== Prohibitin-2 (Phb2), Rattus norvegicus [Q5XIH7] ==

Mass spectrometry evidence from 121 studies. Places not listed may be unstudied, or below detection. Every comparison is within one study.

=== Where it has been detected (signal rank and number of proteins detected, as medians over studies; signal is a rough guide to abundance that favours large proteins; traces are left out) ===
* R28 cells  rank 55 of 4200 (1 study)
* kidney tubules  rank 80 of 5900 (1 study)
* glomerulus  rank 89 of 6200 (1 study)
* RCS cells  rank 90 of 3400 (1 study)
* Sertoli cells  rank 140 of 4400 (1 study)
* left ventricle  rank 160 of 5400 (1 study)
* INS-1E cells  rank 190 of 6300 (2 studies, 160 to 220)
* heart primordium  rank 200 of 7200 (1 study)
* primary hepatocytes  rank 110 of 2200 (1 study)
* NR8383 macrophages  rank 96 of 1300 (1 study)
* oligodendrocyte precursor cells  rank 160 of 3400 (1 study)
* primitive heart tube  rank 230 of 7100 (1 study)
* cerebellum molecular layer  rank 200 of 5100 (1 study)
* spermatocytes  rank 180 of 4300 (1 study)
* right ventricle  rank 160 of 3200 (2 studies)
* INS-1 832/13 cells  rank 160 of 3200 (1 study)
* cerebellar white matter  rank 210 of 4900 (1 study)
* atrial cardiomyocytes  rank 200 of 4400 (1 study)
* heart ventricle  rank 140 of 2100 (1 study)
* medial prefrontal cortex  rank 200 of 4500 (1 study)
* NR8383 cells  rank 190 of 3700 (2 studies, 91 to 290)
* cerebral cortex  rank 200 of 3900 (1 study)
* left atrium  rank 240 of 5600 (1 study)
* right atrium  rank 250 of 5700 (1 study)
* ovary  rank 160 of 2400 (1 study)
* liver  rank 190 of 3000 (14 studies, middle half 140 to 280)
* cardiomyocytes  rank 210 of 3500 (4 studies, 110 to 380)
* liver microtissues  rank 110 of 880 (1 study)
* medial amygdala  rank 250 of 4500 (1 study)
* nucleus accumbens  rank 290 of 5900 (2 studies)
* spermatids  rank 250 of 4200 (1 study)
* kidney  rank 240 of 4000 (6 studies, 210 to 330)
* heart left ventricle  rank 220 of 3300 (5 studies, 160 to 350)
* cortical neurons  rank 230 of 3300 (2 studies, 180 to 280)
* heart  rank 200 of 2100 (14 studies, middle half 160 to 240)
* cochlea  rank 200 of 2000 (1 study)
* cultured neuronal cells  rank 350 of 6300 (1 study)
* hippocampus  rank 290 of 4000 (11 studies, middle half 200 to 370)
* brain  rank 260 of 3200 (9 studies, middle half 230 to 390)
* prostate  rank 300 of 3900 (1 study)
* spinal dorsal horn  rank 220 of 1700 (1 study)
* cardiomyocyte-neuron co-culture  rank 270 of 2500 (1 study)
* neocortex  rank 310 of 3300 (1 study)
* cardiac fibroblasts  rank 290 of 2800 (1 study)
* blood  rank 210 of 1400 (1 study)
* lateral septum  rank 350 of 3800 (1 study)
* INS-1 cells  rank 410 of 5000 (1 study)
* C6 cells  rank 200 of 1100 (2 studies, 140 to 270)
* biotube graft  rank 260 of 1600 (1 study)
* trigeminal ganglion  rank 450 of 4800 (1 study)
* lung  rank 480 of 5100 (3 studies, 420 to 690)
* frontal cortex  rank 510 of 5800 (2 studies, 330 to 690)
* testis  rank 370 of 3000 (4 studies, 260 to 450)
* spinal cord  rank 520 of 5500 (4 studies, 200 to 1100)
* muscle  rank 300 of 1400 (1 study)
* colon  rank 340 of 1800 (1 study)
* skeletal muscle  rank 430 of 2600 (2 studies, 310 to 540)
* astrocytes  rank 400 of 2200 (2 studies)
* bone marrow mesenchymal stromal cells  rank 740 of 7300 (1 study)
* PC12 cells  rank 560 of 3600 (1 study)
* thymus  rank 600 of 3800 (1 study)
* tibialis anterior muscle  rank 250 of 640 (1 study)
* spleen  rank 560 of 2600 (1 study)
* neurointermediate lobe of pituitary  rank 1000 of 7400 (2 studies, 950 to 1100)
* plantaris muscle  rank 430 of 1100 (1 study)
* ependymal cells  rank 470 of 1100 (1 study)
* visual cortex  rank 620 of 1900 (1 study)
* submandibular gland  rank 1100 of 4700 (1 study)

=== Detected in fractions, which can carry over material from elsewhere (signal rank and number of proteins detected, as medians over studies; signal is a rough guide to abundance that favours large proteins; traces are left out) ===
* INS-1E cells, membranes  rank 86 of 9300 (1 study)
* hippocampus, synaptosomes  rank 53 of 2100 (1 study)
* right ventricle, mitochondria  rank 62 of 2500 (1 study)
* INS-1E cells, nucleus  rank 210 of 9300 (1 study)
* frontal cortex, synaptosomes  rank 200 of 6700 (1 study)
* kidney, mitochondria  rank 79 of 810 (1 study)
* cultured neurons, membranes  rank 140 of 2300 (1 study)
* adrenal cortex, extracellular matrix  rank 41 of 170 (1 study)
* heart, mitochondria  rank 95 of 790 (1 study)
* liver, microsomes  rank 260 of 5400 (1 study)
* L6 myoblasts, membranes  rank 380 of 6200 (1 study)
* prefrontal cortex, synaptosomes  rank 210 of 1800 (1 study)
* striatum, membranes  rank 250 of 2400 (1 study)
* cardiomyocytes, membranes and myofilaments  rank 210 of 1500 (1 study)
* hippocampus, synaptoneurosomes  rank 380 of 3800 (1 study)
* spermatids, manchette  rank 380 of 1700 (1 study)

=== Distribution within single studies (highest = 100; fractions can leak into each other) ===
* left ventricle 100, right ventricle 87, left atrium 36, right atrium 33
* liver 100, heart 69, kidney 57, brain 56, down to spleen 14
* kidney 100, testis 47, skeletal muscle 37, lung 29
* angiotumoroids 100, microvascular fragment spheroids 67, tumor cell spheroids 42
* fractions of INS-1E cells: membranes 100, nucleus 79, whole 45, cytoplasm 1

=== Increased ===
* angiotumoroid (tumor cells plus microvascular fragments) vs tumor cell spheroid [angiotumoroids of primary rat breast tumor cells co-cultured with adipose-derived microvascular fragments in low-attachment culture vs spheroids of primary rat breast tumor cells grown in low-attachment culture]: 2.3× (n=4)
* hypoxia-ischemia with placebo vs sham surgery [right brain hemisphere of postnatal day 7 Wistar rat pups]: 1.7× (n=12)

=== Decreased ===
* 15 days vs day of myocardial infarction, untreated [heart tissue of rats]: 1.5× (n=3)

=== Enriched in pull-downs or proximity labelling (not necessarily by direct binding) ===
* UV crosslinking vs no UV, after pacSph labelling [streptavidin pull-downs of pacSph-labelled sphingolipid-protein complexes from Sgpl1-knockout rat Ins1E cells]: 6.8× (n=4, technical repeats)

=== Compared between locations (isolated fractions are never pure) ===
* C6 glioma cells vs astrocytes [Rattus norvegicus]: 1.6× higher (n=11)
* cardiac fibroblasts vs cardiomyocytes [Rattus norvegicus]: 1.8× lower (n=3)
* cytoplasm vs total lysate [Rattus norvegicus INS-1E cells]: 84× lower (n=3)
* membrane fraction vs total lysate [Rattus norvegicus INS-1E cells]: 1.8× higher (n=3)
* nucleus vs total lysate [Rattus norvegicus INS-1E cells]: 1.7× higher (n=3)
* kidney vs lung [Rattus norvegicus]: 3.1× higher (n=8, technical repeats)
* left atrium vs left ventricle [heart tissue of rats]: 2.6× lower (n=3)
* lung vs kidney [Rattus norvegicus]: 3.7× lower (n=4)
* skeletal muscle vs liver, both fresh frozen [Rattus norvegicus]: 2.1× lower (n=4)
* right atrium vs right ventricle [heart tissue of rats]: 2.4× lower (n=3)
* leg muscle vs kidney [Rattus norvegicus]: 2.5× lower (n=4)
* testis vs liver, both fresh frozen [Rattus norvegicus]: 2.8× lower (n=4)
* testis vs kidney [Rattus norvegicus]: 2.1× lower (n=4)
* testis vs liver [Rattus norvegicus]: 1.8× lower (n=3)